Title: Proteins co-purifying with PDE3A1-mCherry versus mCherry alone in neonatal rat ventricular cardiomyocytes

Neonatal rat ventricular myocytes were made to express the PDE3A1 isoform fused to mCherry, or mCherry alone, from adenoviral vectors, and the fusion protein was captured from lysates with anti-RFP nanobody beads. PDE3A is a cGMP-inhibited phosphodiesterase that degrades cAMP and is a major cAMP-hydrolysing enzyme in heart muscle. PDE3A1 is the longest isoform and carries N-terminal regions that anchor it to membranes. Proteins enriched over the mCherry-only pull-down are candidate partners of this isoform.

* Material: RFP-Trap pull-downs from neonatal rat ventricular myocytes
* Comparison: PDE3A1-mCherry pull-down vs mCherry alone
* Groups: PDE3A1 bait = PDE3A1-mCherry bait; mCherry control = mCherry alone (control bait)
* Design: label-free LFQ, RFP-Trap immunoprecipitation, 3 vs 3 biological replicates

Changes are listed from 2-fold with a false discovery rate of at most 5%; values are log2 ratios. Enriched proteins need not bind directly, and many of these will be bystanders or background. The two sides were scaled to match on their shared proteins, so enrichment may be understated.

Of 961 proteins tested, 210 were enriched.

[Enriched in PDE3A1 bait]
Caveolin-1 (Cav1) [P41350]: +8.9; 26S proteasome regulatory subunit 8 (Psmc5) [P62198]: +7.5; 26S proteasome non-ATPase regulatory subunit 6 (Psmd6) [Q6PCT9]: +7.4; 26S proteasome regulatory subunit 6B (Psmc4) [Q63570]: +7.1; 26S proteasome non-ATPase regulatory subunit 11 (Psmd11) [F1LMZ8]: +6.2; Psmd3 [Q5U2S7]: +5.8; Psmd14 [Q4V8E2]: +5.6; 26S proteasome regulatory subunit 7 (Psmc2) [Q63347]: +5.6; 26S proteasome regulatory subunit 6A (Psmc3) [Q63569]: +5.3; 26S proteasome non-ATPase regulatory subunit 2 (Psmd2) [Q4FZT9]: +5.1; 26S proteasome regulatory subunit 10B (Psmc6) [G3V6W6]: +4.6; Proteasome subunit beta type-1 (Psmb1) [P18421]: +4.6; Calsequestrin-2 (Casq2) [P51868]: +4.5; Proteasome subunit beta type-3 (Psmb3) [P40112]: +4.5; Proteasome subunit alpha type-7 (Psma7) [P48004]: +3.9; Heat shock cognate 71 kDa protein (Hspa8) [P63018]: +3.8; Unconventional myosin-Ic (Myo1c) [Q63355]: +3.6.
DnaJ heat shock protein family (Hsp40) member A3 (Dnaja3) [G3V6I5]: +3.5; Sarcoplasmic/endoplasmic reticulum calcium ATPase 2 (Atp2a2) [P11507]: +3.3; Heat shock 70 kDa protein 1A/1B (Hspa1a) [Q07439]: +3.2; Reticulocalbin-1 (Rcn1) [D3ZUB0]: +3.2; Calumenin (Calu) [G3V6S3]: +3.1; Fibronectin (Fn1) [P04937]: +3.0; Histone H3.1 (H3-3b) [Q6LED0]: +2.9; Proteasome subunit alpha type-1 (Psma1) [P18420]: +2.8; Endoplasmic reticulum chaperone BiP (Hspa5) [P06761]: +2.7; Vimentin (Vim) [P31000]: +2.6; Prelamin-A/C (Lmna) [P48679]: +2.6; Proteasome subunit alpha type-6 (Psma6) [P60901]: +2.6; 14-3-3 protein gamma (Ywhag) [P61983]: +2.5; Collagen alpha-1(XIV) chain (Col14a1) [D3ZZT9]: +2.5; MICOS complex subunit Mic60 (Immt) [Q3KR86]: +2.5; Hspg2 [F1M566]: +2.5; Histone H4 (H4c2) [P62804]: +2.5.
Unconventional myosin-Ib (Myo1b) [Q05096]: +2.4; Histone H2A type 1-E (H2aj/H2ac25) [P0C170]: +2.4; Dolichyl-diphosphooligosaccharide--protein glycosyltransferase 48 kDa subunit (Ddost) [Q641Y0]: +2.3; ATP synthase F(1) complex catalytic subunit beta, mitochondrial (Atp5f1b) [P10719]: +2.3; Desmin (Des) [P48675]: +2.2; Histone H2B type 1 (Hist3h2bb) [Q00715]: +2.2; Histone H1.4 (H1-4) [P15865]: +2.2; ATP synthase peripheral stalk subunit b, mitochondrial (Atp5pb) [P19511]: +2.1; Large ribosomal subunit protein uL4 (Rpl4) [P50878]: +2.1; Large ribosomal subunit protein eL15 (Rpl15) [P61314]: +2.1; Sodium/potassium-transporting ATPase subunit alpha-1 (Atp1a1) [P06685]: +2.1; Importin subunit alpha (Kpna2) [Q6P6T9]: +2.1; Large ribosomal subunit protein eL6 (Rpl6) [P21533]: +2.0; ATP synthase F(1) complex subunit alpha, mitochondrial (Atp5f1a) [P15999]: +2.0; Transmembrane glycoprotein NMB (Gpnmb) [Q6P7C7]: +1.9; Sorting and assembly machinery component 50 homolog (Samm50) [Q6AXV4]: +1.9; Heterogeneous nuclear ribonucleoprotein M (Hnrnpm) [Q62826]: +1.9.
Plectin (Plec) [P30427]: +1.9; Importin subunit beta-1 (Kpnb1) [P52296]: +1.9; Large ribosomal subunit protein eL8 (Rpl7a) [P62425]: +1.9; 14-3-3 protein theta (Ywhaq) [P68255]: +1.9; Large ribosomal subunit protein eL18 (Rpl18) [P12001]: +1.9; Large ribosomal subunit protein eL13 (Rpl13) [P41123]: +1.9; Coiled-coil-helix-coiled-coil-helix domain containing 3 (Chchd3) [D3ZUX5]: +1.9; Bag3 [Q5U2U8]: +1.9; Cytoskeleton-associated protein 4 (Ckap4) [D3ZH41]: +1.8; Sodium/potassium-transporting ATPase subunit beta-1 (Atp1b1) [P07340]: +1.8; Non-selective voltage-gated ion channel VDAC1 (Vdac1) [Q9Z2L0]: +1.8; Dolichyl-diphosphooligosaccharide--protein glycosyltransferase subunit 1 (Rpn1) [P07153]: +1.8; Myosin light polypeptide 6 (Myl6) [Q64119]: +1.7; DNA damage-binding protein 1 (Ddb1) [Q9ESW0]: +1.7; Large ribosomal subunit protein uL11 (Rpl12) [P23358]: +1.7; Non-selective voltage-gated ion channel VDAC2 (Vdac2) [P81155]: +1.7; 14-3-3 protein zeta/delta (Ywhaz) [P63102]: +1.7.
14-3-3 protein eta (Ywhah) [P68511]: +1.6; Large ribosomal subunit protein uL3 (Rpl3) [P21531]: +1.6; Myosin light chain 3 (Myl3) [P16409]: +1.6; Large ribosomal subunit protein uL15 (Rpl27a) [P18445]: +1.6; Small ribosomal subunit protein uS11 (Rps14) [P13471]: +1.6; BAG family molecular chaperone regulator 5 (Bag5) [Q5QJC9]: +1.6; ATP synthase peripheral stalk subunit OSCP, mitochondrial (Atp5po) [Q06647]: +1.5; Leucine-rich repeat-containing protein 59 (Lrrc59) [Q5RJR8]: +1.5; Large ribosomal subunit protein uL30 (Rpl7) [P05426]: +1.5; Coronin (Coro1c) [G3V624]: +1.5; Small ribosomal subunit protein eS26 (Rps26) [P62856]: +1.5; Casein kinase II subunit alpha (Csnk2a1) [P19139]: +1.5; Large ribosomal subunit protein uL18 (Rpl5) [P09895]: +1.5; Endoplasmin (Hsp90b1) [Q66HD0]: +1.5; Large ribosomal subunit protein uL13 (Rpl13a) [P35427]: +1.5; Small ribosomal subunit protein eS6 (Rps6) [P62755]: +1.5; ATP synthase F(1) complex subunit gamma, mitochondrial (Atp5f1c) [P35435]: +1.4.
Guanine nucleotide-binding protein G(I)/G(S)/G(T) subunit beta-2 (Gnb2/Gnb4) [P54313]: +1.4; Transmembrane protein 43 (Tmem43) [Q5XIP9]: +1.4; Large ribosomal subunit protein eL20 (Rpl18a) [P62718]: +1.4; Carnitine O-palmitoyltransferase 1, liver isoform (Cpt1a) [P32198]: +1.4; Interleukin enhancer-binding factor 2 (Ilf2) [Q7TP98]: +1.4; Y-box-binding protein 1 (Ybx1) [P62961]: +1.4; Small ribosomal subunit protein eS17 (Rps17) [P04644]: +1.4; Carnitine O-palmitoyltransferase 1, muscle isoform (Cpt1b) [Q63704]: +1.4; Large ribosomal subunit protein uL10 (Rplp0) [P19945]: +1.3; Actin, cytoplasmic 2 (Actg1/Actb) [P63259]: +1.3; Large ribosomal subunit protein uL23 (Rpl23a) [P62752]: +1.3; AH receptor-interacting protein (Aip) [Q5FWY5]: +1.3; Large ribosomal subunit protein uL16 (Rpl10) [Q6PDV7]: +1.3; Ppp2r2d [F1LT56]: +1.3; Ttn [D4A4B0]: +1.3; Peptidyl-prolyl cis-trans isomerase FKBP8 (Fkbp8) [Q3B7U9]: +1.3; Caveolae-associated protein 1 (Cavin1) [P85125]: +1.2.
Atypical kinase COQ8A, mitochondrial (Coq8a) [Q5BJQ0]: +1.2; Small ribosomal subunit protein eS27 (Rps27) [Q71TY3]: +1.2; ATPase family AAA domain-containing protein 3A (Atad3a) [Q3KRE0]: +1.2; Cytochrome c oxidase subunit 2 (Mt-co2) [P00406]: +1.2; Large ribosomal subunit protein eL27 (Rpl27) [P61354]: +1.2; Protein phosphatase 2 scaffold subunit A alpha (Ppp2r1a) [Q5XI34]: +1.2; Unconventional myosin-Ie (Myo1e) [Q63356]: +1.2; Troponin I, cardiac muscle (Tnni3) [P23693]: +1.2; Moesin (Msn/Ezr) [O35763]: +1.2; Acetyl-CoA acetyltransferase, mitochondrial (Acat1) [P17764]: +1.2; Alpha-crystallin B chain (Cryab) [P23928]: +1.2; Heterogeneous nuclear ribonucleoprotein A3 (Hnrnpa3) [Q6URK4]: +1.2; Large ribosomal subunit protein uL14 (Rpl23) [P62832]: +1.2; Large ribosomal subunit protein eL24 (Rpl24) [P83732]: +1.2; rCG_55853 [F1LVX3]: +1.2; 14-3-3 protein epsilon (Ywhae) [P62260]: +1.2; Serine/threonine-protein phosphatase 2A 55 kDa regulatory subunit B alpha isoform (Ppp2r2a) [P36876]: +1.1.
Nucleolin (Ncl) [P13383]: +1.1; Fragile X messenger ribonucleoprotein 1 (Fmr1) [Q80WE1]: +1.1; Transitional endoplasmic reticulum ATPase (Vcp) [P46462]: +1.1; Mitochondrial 2-oxoglutarate/malate carrier protein (Slc25a11) [P97700]: +1.1; Actin, alpha cardiac muscle 1 (Actc1) [P68035]: +1.1; Serine/threonine-protein phosphatase 6 catalytic subunit (Ppp6c) [Q64620]: +1.1; Protein MON2 homolog (Mon2) [D3ZCG3]: +1.1; ATP synthase F(0) complex subunit f, mitochondrial (Atp5mf) [D3ZAF6]: +1.1; Small ribosomal subunit protein uS13 (Rps18) [P62271]: +1.0; Apoptosis-inducing factor 1, mitochondrial (Aifm1) [Q9JM53]: +1.0.

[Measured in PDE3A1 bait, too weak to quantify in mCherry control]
Interferon-induced transmembrane protein 3 (ifitm3) [P26376]: 3/3 replicates; 26S proteasome non-ATPase regulatory subunit 13 (Psmd13) [B0BN93]: 3/3 replicates; 26S proteasome regulatory subunit 4 (Psmc1) [P62193]: 3/3 replicates; Bag2 [F1LQH9]: 3/3 replicates; Proteasome subunit alpha type-3 (Psma3) [P18422]: 3/3 replicates; cGMP-inhibited 3',5'-cyclic phosphodiesterase 3A (Pde3a) [Q62865]: 3/3 replicates; 26S proteasome non-ATPase regulatory subunit 12 (Psmd12) [Q5XIC6]: 3/3 replicates; Proteasome subunit alpha type-5 (Psma5) [P34064]: 3/3 replicates; E3 ubiquitin-protein ligase CHIP (Stub1) [A6HD62]: 3/3 replicates; cGMP-inhibited 3',5'-cyclic phosphodiesterase 3B (Pde3b) [Q63085]: 3/3 replicates; Actinin alpha 2 (Actn2) [D3ZCV0]: 3/3 replicates; 26S proteasome non-ATPase regulatory subunit 8 (Psmd8) [F1LMQ3]: 3/3 replicates; Phospholamban (Pln) [P61016]: 3/3 replicates; Emerin (Emd) [Q63190]: 3/3 replicates.
Reticulocalbin-2 (Rcn2) [Q62703]: 3/3 replicates; Psmd4 [O88321]: 3/3 replicates; Proteasome subunit beta type-4 (Psmb4) [P34067]: 3/3 replicates; Importin 7 (Ipo7) [D4AE96]: 3/3 replicates; Sodium/calcium exchanger 1 (Slc8a1) [Q01728]: 3/3 replicates; Proteasome subunit beta type-7 (Psmb7) [Q9JHW0]: 3/3 replicates; ATP synthase peripheral stalk subunit d, mitochondrial (Atp5pd) [P31399]: 3/3 replicates; Pkd2 [D4A5F1]: 3/3 replicates; Heat shock protein beta-8 (Hspb8) [Q9EPX0]: 3/3 replicates; Dolichyl-diphosphooligosaccharide--protein glycosyltransferase subunit 2 (Rpn2) [P25235]: 3/3 replicates; Large ribosomal subunit protein eL22 (Rpl22) [P47198]: 3/3 replicates; Heterogeneous nuclear ribonucleoprotein U (Hnrnpu) [Q6IMY8]: 3/3 replicates; Glutaredoxin-related protein 5, mitochondrial (Glrx5) [D4ADD7]: 3/3 replicates; Calnexin (Canx) [P35565]: 3/3 replicates.
Large ribosomal subunit protein eL21 (Rpl21) [P20280]: 3/3 replicates; Rho family-interacting cell polarization regulator 2 (Ripor2/Ftl1) [Q7TP54]: 3/3 replicates; Insulin-like growth factor 2 mRNA-binding protein 2 (Igf2bp2) [D3ZWZ6]: 3/3 replicates; Peptidyl-prolyl cis-trans isomerase A (Ppia) [P10111]: 3/3 replicates; Zinc transporter 7 (Slc30a7) [Q5BJM8]: 3/3 replicates; Erlin-2 (Erlin2) [B5DEH2]: 3/3 replicates; S-phase kinase-associated protein 1 (Skp1) [Q6PEC4]: 3/3 replicates; Pre-B-cell leukemia transcription factor-interacting protein 1 (Pbxip1) [A2VD12]: 3/3 replicates; Surf4 [D4A1D8]: 3/3 replicates; Heparan sulfate proteoglycan 2 (Hspg2) [F1LTJ5]: 3/3 replicates; RNA-binding protein 14 (Rbm14) [M0R9Q1]: 3/3 replicates; Junctophilin-2 (Jph2) [Q2PS20]: 3/3 replicates; Plasma membrane calcium-transporting ATPase 1 (Atp2b1) [P11505]: 3/3 replicates; Serine/arginine-rich splicing factor 3 (Srsf3) [Q0ZFS8]: 3/3 replicates.
Stomatin (Stom) [Q5XI04]: 3/3 replicates; Dolichyl-diphosphooligosaccharide--protein glycosyltransferase subunit STT3A (Stt3a) [B4F7C9]: 3/3 replicates; ATP synthase F(0) complex subunit e, mitochondrial (Atp5me) [P29419]: 3/3 replicates; E3 ubiquitin-protein ligase (Ubr1) [D3ZQC6]: 3/3 replicates; ATP-dependent zinc metalloprotease YME1L1 (Yme1l1) [Q925S8]: 3/3 replicates; Heterogeneous nuclear ribonucleoprotein L (Hnrnpl) [F1LQ48]: 3/3 replicates; Tropomyosin alpha-1 chain (Tpm1) [P04692]: 3/3 replicates; Carboxypeptidase Z (Cpz) [O54858]: 3/3 replicates; Phosphorylase b kinase regulatory subunit (Phkb) [Q5RKH5]: 3/3 replicates; Syne1 [D3ZEA8]: 3/3 replicates; Serine/threonine/tyrosine interacting like 2 (Styxl2) [D3ZRM0]: 3/3 replicates; Tmem160 [D3ZZU4]: 3/3 replicates; Unc-84 homolog A (C. elegans) (Sun1) [Q5U2W0]: 3/3 replicates; DnaJ homolog subfamily B member 6 (Dnajb6) [Q6AYU3]: 3/3 replicates.
Proteasomal ubiquitin receptor ADRM1 (Adrm1) [Q9JMB5]: 3/3 replicates; Glutamate dehydrogenase 1, mitochondrial (Glud1) [P10860]: 3/3 replicates; Sphingosine-1-phosphate lyase 1 (Sgpl1) [Q8CHN6]: 3/3 replicates; Patatin-like phospholipase domain containing 6 (Pnpla6) [D3ZRF6]: 3/3 replicates; Heat shock-related 70 kDa protein 2 (Hspa2) [P14659]: 3/3 replicates; ADP-ribosylation factor GTPase-activating protein 1 (Arfgap1) [Q62848]: 3/3 replicates; Lmo7 [E9PTK8]: 3/3 replicates; Transmembrane protein 259 (Tmem259) [F1LPC5]: 3/3 replicates; DnaJ homolog subfamily A member 1 (Dnaja1) [P63036]: 3/3 replicates; Complex I assembly factor ACAD9, mitochondrial (Acad9) [B1WC61]: 3/3 replicates; ELAV-like protein 1 (Elavl1) [B5DF91]: 3/3 replicates; Splicing factor U2AF subunit (U2af2) [F2Z3T9]: 3/3 replicates; DDB1- and CUL4-associated factor 8 (Dcaf8) [Q5U2M6]: 3/3 replicates; Alpha-actinin-4 (Actn4) [Q9QXQ0]: 3/3 replicates.
DnaJ homolog subfamily C member 16 (Dnajc16) [Q5FVM7]: 3/3 replicates; UDP-glucose 6-dehydrogenase (Ugdh) [O70199]: 3/3 replicates; Syntaxin-12 (Stx12) [G3V7P1]: 3/3 replicates; Interferon-inducible double-stranded RNA-dependent protein kinase activator A (Prkra) [Q4V8C7]: 3/3 replicates; Large ribosomal subunit protein eL19 (Rpl19) [P84100]: 3/3 replicates; Heterogeneous nuclear ribonucleoprotein A1 (Hnrnpa1) [P04256]: 3/3 replicates; Nucleolar transcription factor 1 (Ubtf) [P25977]: 3/3 replicates; Staphylococcal nuclease domain-containing protein 1 (Snd1) [Q66X93]: 3/3 replicates; Signal-induced proliferation-associated 1-like protein 2 (Sipa1l2) [Q5JCS6]: 3/3 replicates; Peptidylglycine alpha-amidating monooxygenase (Pam) [P14925]: 3/3 replicates; Eukaryotic translation initiation factor 2 subunit 1 (Eif2s1) [P68101]: 3/3 replicates.

The 26S proteasome dominates the enriched proteins, together with the chaperone machinery Hsp70 (Hspa8, Hspa1a), Bag2 and the ubiquitin ligase CHIP (Stub1), a pattern typical of an overexpressed bait being routed to degradation rather than a specific partnership. Sarcoplasmic reticulum calcium-handling proteins also co-purify, namely SERCA2 (Atp2a2), phospholamban and calsequestrin-2, along with nuclear envelope proteins lamin A/C and Sun1. The PDE3B signal may come partly from peptides shared with the highly abundant PDE3A bait.